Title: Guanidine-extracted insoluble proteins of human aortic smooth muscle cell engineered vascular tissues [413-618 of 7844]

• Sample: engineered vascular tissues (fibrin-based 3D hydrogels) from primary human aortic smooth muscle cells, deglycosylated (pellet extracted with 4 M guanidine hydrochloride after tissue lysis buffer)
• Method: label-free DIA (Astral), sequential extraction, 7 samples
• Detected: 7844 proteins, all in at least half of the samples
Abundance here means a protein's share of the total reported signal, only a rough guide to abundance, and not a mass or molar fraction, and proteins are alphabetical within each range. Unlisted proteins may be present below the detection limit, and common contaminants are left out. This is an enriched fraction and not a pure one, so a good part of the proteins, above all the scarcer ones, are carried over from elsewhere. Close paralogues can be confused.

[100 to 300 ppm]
gene,protein id,protein name,usual location
ACAT1,P24752,"Acetyl-CoA acetyltransferase, mitochondrial",mitochondrion
ACSL4,O60488,Long-chain-fatty-acid--CoA ligase 4,mitochondrion and peroxisome
ACTR1A,P61163,Alpha-centractin,cytoplasm and cytoskeleton
ACTR2,A7MB62,Actin-related protein 2,cytoplasm and cytoskeleton
AIMP2,Q13155,Aminoacyl tRNA synthase complex-interacting multifunctional protein 2,cytoplasm and cytosol
ALDH18A1,P54886,Delta-1-pyrroline-5-carboxylate synthase,mitochondrion
ALDOA,P04075,Fructose-bisphosphate aldolase A,cytoplasm and myofibril
ALYREF,Q86V81,THO complex subunit 4,nucleus and cytoplasm
ANXA11,P50995,Annexin A11,cytoplasm and melanosome
ANXA7,P20073,Annexin A7,
ARF4,P18085,ADP-ribosylation factor 4,Golgi and membrane
ARL6IP5,O75915,PRA1 family protein 3,endoplasmic reticulum and cell membrane
ASPH,Q12797,Aspartyl/asparaginyl beta-hydroxylase,endoplasmic reticulum and sarcoplasmic reticulum membrane
ATAD3A,Q9NVI7,ATPase family AAA domain-containing protein 3A,mitochondrion
ATIC,P31939,Bifunctional purine biosynthesis protein ATIC,cytoplasm and cytosol
ATL3,Q6DD88,Atlastin-3,endoplasmic reticulum
ATP2A2,P16615,Sarcoplasmic/endoplasmic reticulum calcium ATPase 2,endoplasmic reticulum and sarcoplasmic reticulum membrane
ATP5MF,P56134,"ATP synthase F(0) complex subunit f, mitochondrial",mitochondrion
BAG2,O95816,BAG family molecular chaperone regulator 2,
C3,P01024,Complement C3,secreted and cell surface
CAPN1,P07384,Calpain-1 catalytic subunit,cytoplasm and cell membrane
CAPN2,P17655,Calpain-2 catalytic subunit,cytoplasm and cell membrane
CASKIN2,Q8WXE0,Caskin-2,cytoplasm
CDC42,P60953,Cell division control protein 42 homolog,cell membrane and cytoplasm
CLIC4,Q9Y696,Chloride intracellular channel protein 4,cytoplasm and cytoskeleton
COPB1,P53618,Coatomer subunit beta,cytoplasm and Golgi
CORO1C,Q9ULV4,Coronin-1C,cell membrane and cell projection
CTSA,P10619,Lysosomal protective protein,lysosome
CTSZ,Q9UBR2,Cathepsin Z,lysosome
CTTN,Q14247,Src substrate cortactin,cytoplasm and cytoskeleton
DECR1,Q16698,"2,4-dienoyl-CoA reductase [(3E)-enoyl-CoA-producing], mitochondrial",mitochondrion
DHX15,O43143,ATP-dependent RNA helicase DHX15,nucleus and nucleolus
DKC1,O60832,H/ACA ribonucleoprotein complex subunit DKC1,nucleus and nucleolus
DNM2,P50570,Dynamin-2,cytoplasm and cytoskeleton
DYNLL1,P61285,"Dynein light chain 1, cytoplasmic",cytoplasm and cytoskeleton
EFTUD2,Q15029,116 kDa U5 small nuclear ribonucleoprotein component,nucleus
EIF2S1,P05198,Eukaryotic translation initiation factor 2 subunit 1,cytoplasm and stress granule
EIF2S2,P20042,Eukaryotic translation initiation factor 2 subunit 2,cytoplasm and cytosol
EIF2S3,P41091,Eukaryotic translation initiation factor 2 subunit 3,cytoplasm and cytosol
EIF3D,O15371,Eukaryotic translation initiation factor 3 subunit D,cytoplasm
EIF3F,O00303,Eukaryotic translation initiation factor 3 subunit F,cytoplasm
EIF3I,Q13347,Eukaryotic translation initiation factor 3 subunit I,cytoplasm
EIF4E,P06730,Eukaryotic translation initiation factor 4E,cytoplasm and p-body
ELAVL1,Q15717,ELAV-like protein 1,cytoplasm and nucleus
EPRS1,P07814,Bifunctional glutamate/proline--tRNA ligase,cytoplasm and cytosol
ERGIC1,Q969X5,Endoplasmic reticulum-Golgi intermediate compartment protein 1,endoplasmic reticulum and Golgi
ERLIN1,O75477,Erlin-1,endoplasmic reticulum
ERLIN2,O94905,Erlin-2,endoplasmic reticulum
ESD,P10768,S-formylglutathione hydrolase,cytoplasm and cytoplasmic vesicle
ETFA,P13804,"Electron transfer flavoprotein subunit alpha, mitochondrial",mitochondrion
ETFB,P38117,Electron transfer flavoprotein subunit beta,mitochondrion
ETHE1,O95571,"Persulfide dioxygenase ETHE1, mitochondrial",cytoplasm and nucleus
FARSA,Q9Y285,Phenylalanine--tRNA ligase alpha subunit,cytoplasm
FDPS,P14324,Farnesyl pyrophosphate synthase,cytoplasm
FKBP10,Q96AY3,Peptidyl-prolyl cis-trans isomerase FKBP10,endoplasmic reticulum
FKBP9,O95302,Peptidyl-prolyl cis-trans isomerase FKBP9,endoplasmic reticulum
FXR2,P51116,RNA-binding protein FXR2,cytoplasm and cytoplasmic ribonucleoprotein granule
GBA1,P04062,Lysosomal acid glucosylceramidase,lysosome
GBE1,Q04446,"1,4-alpha-glucan-branching enzyme",
GFPT1,Q06210,Glutamine--fructose-6-phosphate aminotransferase [isomerizing] 1,
GLO1,Q04760,Lactoylglutathione lyase,
H2AX,P16104,Histone H2AX,nucleus and chromosome
HADH,Q16836,"Hydroxyacyl-coenzyme A dehydrogenase, mitochondrial",mitochondrion
HEXA,P06865,Beta-hexosaminidase subunit alpha,lysosome
HMGB1,P09429,High mobility group protein B1,nucleus and chromosome
HNRNPA0,Q13151,Heterogeneous nuclear ribonucleoprotein A0,nucleus
HNRNPDL,O14979,Heterogeneous nuclear ribonucleoprotein D-like,nucleus and cytoplasm
HNRNPF,P52597,Heterogeneous nuclear ribonucleoprotein F,nucleus and nucleoplasm
HNRNPUL1,Q9BUJ2,Heterogeneous nuclear ribonucleoprotein U-like protein 1,nucleus
HSPD1,P10809,"60 kDa heat shock protein, mitochondrial",mitochondrion
IARS1,P41252,"Isoleucine--tRNA ligase, cytoplasmic",cytoplasm and cytosol
IDH2,P48735,"Isocitrate dehydrogenase [NADP], mitochondrial",mitochondrion
IGFBP7,Q16270,Insulin-like growth factor-binding protein 7,secreted
IGLL5,B9A064,Immunoglobulin lambda-like polypeptide 5,secreted
ILK,Q13418,Scaffold protein ILK,cell junction and focal adhesion
IMMT,Q16891,MICOS complex subunit MIC60,mitochondrion
IMPDH2,P12268,Inosine-5'-monophosphate dehydrogenase 2,cytoplasm and nucleus
KANK2,Q63ZY3,KN motif and ankyrin repeat domain-containing protein 2,cytoplasm and mitochondrion
KIF5B,P33176,Kinesin-1 heavy chain,cytoplasm and cytoskeleton
LAMA4,Q16363,Laminin subunit alpha-4,secreted and extracellular space
LAMB1,P07942,Laminin subunit beta-1,secreted and extracellular space
LIMA1,Q9UHB6,LIM domain and actin-binding protein 1,cytoplasm and cell junction
LMAN1,P49257,Protein ERGIC-53,endoplasmic reticulum and Golgi
LONP1,P36776,"Lon protease homolog, mitochondrial",mitochondrion
LRP1,Q07954,Prolow-density lipoprotein receptor-related protein 1,cell membrane and membrane
LRRC59,Q96AG4,Leucine-rich repeat-containing protein 59,microsome membrane and endoplasmic reticulum
LTBP1,Q14766,Latent-transforming growth factor beta-binding protein 1,secreted and extracellular space
LUC7L2,Q9Y383,Putative RNA-binding protein Luc7-like 2,nucleus and nucleoplasm
LXN,Q9BS40,Latexin,cytoplasm
MAGT1,Q9H0U3,Dolichyl-diphosphooligosaccharide--protein glycosyltransferase subunit MAGT1,cell membrane and endoplasmic reticulum
MAP1B,P46821,Microtubule-associated protein 1B,cytoplasm and cytoskeleton
MFAP2,P55001,Microfibrillar-associated protein 2,secreted and extracellular space
MGP,P08493,Matrix Gla protein,secreted
MGST1,P10620,Microsomal glutathione S-transferase 1,endoplasmic reticulum and mitochondrion
MGST3,O14880,"Glutathione S-transferase 3, mitochondrial",mitochondrion
MYH10,P35580,Myosin-10,cell projection and lamellipodium
MYO1B,O43795,Unconventional myosin-Ib,
MYO1C,O00159,Unconventional myosin-Ic,cytoplasm and nucleus
MYO1D,O94832,Unconventional myosin-Id,cytoplasm and perikaryon
NACA,E9PAV3,"Nascent polypeptide-associated complex subunit alpha, muscle-specific form",cytoplasm and nucleus
NAGK,Q9UJ70,N-acetyl-D-glucosamine kinase,
NARS1,O43776,"Asparagine--tRNA ligase, cytoplasmic",cytoplasm
NCL,P19338,Nucleolin,nucleus and nucleolus
NDUFA13,Q9P0J0,NADH dehydrogenase [ubiquinone] 1 alpha subcomplex subunit 13,mitochondrion and nucleus
NEXN,Q0ZGT2,Nexilin,cytoplasm and cytoskeleton
NHP2,Q9NX24,H/ACA ribonucleoprotein complex subunit 2,nucleus and nucleolus
NOP56,O00567,Nucleolar protein 56,nucleus and nucleolus
NQO1,P15559,NAD(P)H dehydrogenase [quinone] 1,cytoplasm and cytosol
NRAS,P01111,GTPase NRas,cell membrane and Golgi
NUP205,Q92621,Nuclear pore complex protein Nup205,nucleus and nuclear pore complex
NUTF2,P61970,Nuclear transport factor 2,cytoplasm and cytosol
OAT,P04181,"Ornithine aminotransferase, mitochondrial",mitochondrion
OGDH,Q02218,2-oxoglutarate dehydrogenase complex component E1,mitochondrion and nucleus
OLA1,Q9NTK5,Obg-like ATPase 1,cytoplasm and nucleus
OSTC,Q2KID7,Oligosaccharyltransferase complex subunit OSTC,endoplasmic reticulum and membrane
P3H1,Q32P28,Prolyl 3-hydroxylase 1,endoplasmic reticulum and secreted
P4HA2,O15460,Prolyl 4-hydroxylase subunit alpha-2,endoplasmic reticulum
PABPC4,Q13310,Polyadenylate-binding protein 4,cytoplasm
PAFAH1B2P68402,P68401,Platelet-activating factor acetylhydrolase IB subunit alpha2,cytoplasm
PALLD,Q8WX93,Palladin,cytoplasm and cytoskeleton
PARP4,Q9UKK3,Protein mono-ADP-ribosyltransferase PARP4,cytoplasm and nucleus
PCMT1,P22061,Protein-L-isoaspartate(D-aspartate) O-methyltransferase,cytoplasm and cytosol
PCOLCE,Q15113,Procollagen C-endopeptidase enhancer 1,secreted
PDCD6IP,Q8WUM4,Programmed cell death 6-interacting protein,cytoplasm and cytosol
PDHA1,P08559,"Pyruvate dehydrogenase E1 component subunit alpha, somatic form, mitochondrial",mitochondrion
PDHB,P11177,"Pyruvate dehydrogenase E1 component subunit beta, mitochondrial",mitochondrion
PDLIM5,Q96HC4,PDZ and LIM domain protein 5,postsynaptic density and presynapse
PLOD3,O60568,Multifunctional procollagen lysine hydroxylase and glycosyltransferase LH3,rough endoplasmic reticulum and endoplasmic reticulum
PML,P29590,Protein PML,nucleus and nucleoplasm
PPA1,Q15181,Inorganic pyrophosphatase,cytoplasm
PPIA,P62937,Peptidyl-prolyl cis-trans isomerase A,cytoplasm and secreted
PPP1R7,Q15435,Protein phosphatase 1 regulatory subunit 7,nucleus
PPP2CA,P67774,Serine/threonine-protein phosphatase 2A catalytic subunit alpha isoform,cytoplasm and nucleus
PRKAR1A,P10644,cAMP-dependent protein kinase type I-alpha regulatory subunit,cell membrane
PRKDC,P78527,DNA-dependent protein kinase catalytic subunit,nucleus and nucleolus
PRPF8,Q6P2Q9,Pre-mRNA-processing-splicing factor 8,nucleus
PSMC2,P35998,26S proteasome regulatory subunit 7,cytoplasm
PSMC3,P17980,26S proteasome regulatory subunit 6A,cytoplasm and nucleus
PSMC4,P43686,26S proteasome regulatory subunit 6B,cytoplasm and nucleus
PSMD11,O00231,26S proteasome non-ATPase regulatory subunit 11,nucleus and cytoplasm
PSMD14,O00487,26S proteasome non-ATPase regulatory subunit 14,
PSMD2,Q13200,26S proteasome non-ATPase regulatory subunit 2,
PYGB,P11216,"Glycogen phosphorylase, brain form",
RAB13,P51153,Ras-related protein Rab-13,cell membrane and cytoplasmic vesicle membrane
RAB14,P61106,Ras-related protein Rab-14,recycling endosome and early endosome membrane
RAB6A,P20340,Ras-related protein Rab-6A,Golgi and cytoplasmic vesicle
RAC1,P62998,Ras-related C3 botulinum toxin substrate 1,cell membrane and melanosome
RANBP2,P49792,E3 SUMO-protein ligase RanBP2,nucleus and nuclear pore complex
RBBP4,Q09028,Histone-binding protein RBBP4,nucleus and chromosome
RBM14,Q96PK6,RNA-binding protein 14,nucleus and nucleolus
RECQL,P46063,ATP-dependent DNA helicase Q1,nucleus
RNPEP,Q9H4A4,Aminopeptidase B,secreted
RNPS1,Q15287,RNA-binding protein with serine-rich domain 1,nucleus and cytoplasm
RPL19,P84098,Large ribosomal subunit protein eL19,cytoplasm
RPL29,P47914,Large ribosomal subunit protein eL29,cytoplasm
RPL31,P62899,Large ribosomal subunit protein eL31,cytoplasm
RPS10,P46783,Small ribosomal subunit protein eS10,cytoplasm and nucleus
RPS15,P62841,Small ribosomal subunit protein uS19,cytoplasm
RPS21,P63220,Small ribosomal subunit protein eS21,cytoplasm and cytosol
RRAS,P10301,Ras-related protein R-Ras,cell membrane
RTN4,Q9NQC3,Reticulon-4,endoplasmic reticulum and cell membrane
RUVBL2,Q9Y230,RuvB-like 2,nucleus and nucleoplasm
SAFB,Q15424,Scaffold attachment factor B1,nucleus
SAR1A,Q9NR31,Small COPII coat GTPase SAR1A,endoplasmic reticulum and Golgi
SARS1,P49591,"Serine--tRNA ligase, cytoplasmic",cytoplasm and nucleus
SEC22B,O75396,Vesicle-trafficking protein SEC22b,endoplasmic reticulum and Golgi
SEPTIN11,A2VE99,Septin-11,cytoplasm and cytoskeleton
SEPTIN2,Q15019,Septin-2,cytoplasm and cytoskeleton
SERPINB6,P35237,Serpin B6,cytoplasm
SLC25A1,P53007,"Tricarboxylate transport protein, mitochondrial",mitochondrion
SLC25A6,P12236,ADP/ATP translocase 3,mitochondrion and membrane
SNRNP200,O75643,U5 small nuclear ribonucleoprotein 200 kDa helicase,nucleus
SNRPD1,P62314,Small nuclear ribonucleoprotein Sm D1,cytoplasm and cytosol
SNRPD2,P62316,Small nuclear ribonucleoprotein Sm D2,cytoplasm and cytosol
SRM,P19623,Spermidine synthase,
SRSF10,O75494,Serine/arginine-rich splicing factor 10,nucleus and cytoplasm
STT3A,P46977,Dolichyl-diphosphooligosaccharide--protein glycosyltransferase subunit STT3A,endoplasmic reticulum
SUB1,P53999,Activated RNA polymerase II transcriptional coactivator p15,nucleus
SURF4,A7YY49,Surfeit locus protein 4,endoplasmic reticulum and Golgi
TARS1,P26639,"Threonine--tRNA ligase 1, cytoplasmic",cytoplasm
THBS2,P35442,Thrombospondin-2,
THRAP3,Q9Y2W1,Thyroid hormone receptor-associated protein 3,nucleus and nucleoplasm
TMOD3,Q9NYL9,Tropomodulin-3,cytoplasm and cytoskeleton
TOP1,P11387,DNA topoisomerase 1,nucleus and nucleolus
TPM1,P09493,Tropomyosin alpha-1 chain,cytoplasm and cytoskeleton
TRA2B,P62995,Transformer-2 protein homolog beta,nucleus
TRIM25,Q14258,E3 ubiquitin/ISG15 ligase TRIM25,cytoplasm and stress granule
TWF2,Q6IBS0,Twinfilin-2,cytoplasm and cytoskeleton
TXN,P10599,Thioredoxin,nucleus and cytoplasm
TXNDC5,Q8NBS9,Thioredoxin domain-containing protein 5,endoplasmic reticulum
U2AF1,A1A4K8,Splicing factor U2AF 35 kDa subunit,nucleus
U2AF2,P26368,Splicing factor U2AF 65 kDa subunit,nucleus
UCHL1,P09936,Ubiquitin carboxyl-terminal hydrolase isozyme L1,cytoplasm and endoplasmic reticulum
UCHL5,Q9Y5K5,Ubiquitin carboxyl-terminal hydrolase isozyme L5,cytoplasm and nucleus
UGGT1,Q9NYU2,UDP-glucose:glycoprotein glucosyltransferase 1,endoplasmic reticulum
UGP2,Q16851,UTP--glucose-1-phosphate uridylyltransferase,cytoplasm
UQCRC1,P31930,"Cytochrome b-c1 complex subunit 1, mitochondrial",mitochondrion
UQCRC2,P22695,"Cytochrome b-c1 complex subunit 2, mitochondrial",mitochondrion
VARS1,P26640,Valine--tRNA ligase,
VPS29,Q9UBQ0,Vacuolar protein sorting-associated protein 29,cytoplasm and membrane
VPS35,Q96QK1,Vacuolar protein sorting-associated protein 35,cytoplasm and membrane
VWF,P04275,von Willebrand factor,secreted and extracellular space
YWHAE,P62258,14-3-3 protein epsilon,nucleus and cytoplasm
YWHAQ,P27348,14-3-3 protein theta,cytoplasm
ZBTB8OS,Q8IWT0,Protein archease,
ZYX,Q15942,Zyxin,cytoplasm and cytoskeleton